**rpsH, Small ribosomal subunit protein uS8 in Zymomonas mobilis**

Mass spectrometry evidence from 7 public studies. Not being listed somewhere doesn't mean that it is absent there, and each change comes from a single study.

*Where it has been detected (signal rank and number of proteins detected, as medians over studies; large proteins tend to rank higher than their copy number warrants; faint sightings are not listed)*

cultured cells [rank 65 of 1500 (7 studies, 54 to 86)]

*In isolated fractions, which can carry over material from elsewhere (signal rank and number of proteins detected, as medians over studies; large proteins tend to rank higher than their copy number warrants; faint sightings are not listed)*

cultured cells, culture medium [rank 76 of 1200 (1 study)]

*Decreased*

cellobiose-adapted growth vs glucose growth [cell pellets of Zymomonas mobilis ZM4 expressing Caulobacter crescentus glycosyl hydrolase GH3]: 2.2x (n=3)
cellobiose-adapted growth vs glucose growth [extracellular fraction (culture supernatant) of Zymomonas mobilis ZM4 expressing Caulobacter crescentus glycosyl hydrolase GH3]: 1.9x (n=3)